## AK1 – Aspartokinase 1, chloroplastic in Arabidopsis thaliana [Q9LYU8]

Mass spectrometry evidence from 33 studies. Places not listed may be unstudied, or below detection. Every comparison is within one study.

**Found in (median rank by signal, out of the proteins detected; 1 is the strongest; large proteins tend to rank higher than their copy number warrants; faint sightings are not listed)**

* cell suspension culture: rank 590 of 4800 (1 study)
* cultured cells: rank 1100 of 3500 (3 studies, 530 to 2500)
* root: rank 1700 of 6600 (5 studies, 1200 to 2300)
* rosette: rank 1800 of 4600 (2 studies)
* shoot: rank 2000 of 4400 (5 studies, 1200 to 2500)
* seedling (Arabidopsis thaliana with Actinacidiphila bryophytorum): rank 1500 of 2400 (1 study)
* seedling: rank 2000 of 4200 (12 studies, middle half 1600 to 2300)
* seedling (Arabidopsis thaliana with Actinacidiphila cocklensis): rank 1500 of 2400 (1 study)
* leaf epidermis: rank 2000 of 3700 (1 study)
* whole plant: rank 2300 of 4600 (5 studies, 1400 to 6500)
* leaf epidermis (Arabidopsis thaliana with Fusarium graminearum): rank 2000 of 3600 (1 study)
* seed: rank 4900 of 7800 (1 study)

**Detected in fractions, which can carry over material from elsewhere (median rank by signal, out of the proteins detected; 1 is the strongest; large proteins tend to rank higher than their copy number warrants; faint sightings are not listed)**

* cell suspension culture, soluble fraction: rank 540 of 6000 (1 study)
* seed, polysomes: rank 1700 of 6400 (1 study)

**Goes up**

* seeds of Arabidopsis thaliana accession Col-0; imbibed (48 h) vs after-ripened seeds, monosomal fraction: 2.9-fold (n=3)
* seedlings of Arabidopsis thaliana Col-0; clpc1 mutant vs wild type: 1.9-fold (n=3)
* seedlings of Arabidopsis thaliana Col-0; gun1-101 clpc1 double mutant (20 days) vs wild type (11 days): 1.9-fold (n=3)
* seedlings of Arabidopsis thaliana Col-0; 150 mM NaCl for 2 days vs untreated, in Col-0: 2.2-fold (n=3)

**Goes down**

* seeds of Arabidopsis thaliana accession Cvi-0 vs seeds of Arabidopsis thaliana accession Col-0; Cvi-0 vs Col-0, imbibed seeds, monosomal fraction: 4.3-fold (n=3)
* seeds of Arabidopsis thaliana accession Cvi-0 vs seeds of Arabidopsis thaliana accession Col-0; Cvi-0 vs Col-0, imbibed seeds, polysomal fraction: 3.5-fold (n=3)
* Arabidopsis thaliana plants; carbon starvation vs control with carbon, in atg5 knockout: 1.9-fold (n=4)
* Arabidopsis thaliana plants; nitrogen starvation vs control with nitrogen, in atg5 knockout: 1.9-fold (n=4)
* Arabidopsis thaliana plants; carbon starvation vs control with carbon, in atg7 knockout: 1.8-fold (n=4)
* Arabidopsis thaliana plants; nitrogen starvation vs control with nitrogen, in atg7 knockout: 2.2-fold (n=4)
* Arabidopsis thaliana plants; carbon starvation vs control with carbon, in atg8 nine-gene mutant: 1.7-fold (n=4)

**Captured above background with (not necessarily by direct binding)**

* streptavidin pull-downs of biotinylated proteins from Arabidopsis thaliana seedlings; Turbo-FMT pull-down vs Turbo-YFP pull-down: quantified only in Turbo-FMT (n=2)